## MCM7 – DNA replication licensing factor MCM7, Chlorocebus sabaeus

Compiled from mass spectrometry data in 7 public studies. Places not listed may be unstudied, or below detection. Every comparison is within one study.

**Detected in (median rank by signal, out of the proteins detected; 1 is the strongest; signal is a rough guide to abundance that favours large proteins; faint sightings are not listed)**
Vero E6 cells (Chlorocebus sabaeus with Severe acute respiratory syndrome coronavirus 2) [#230 of 2900 (6 studies, 140 to 1000)]
COS-7 cells [#410 of 7900 (1 study)]
Vero E6 cells [#1000 of 5100 (2 studies, 930 to 1100)]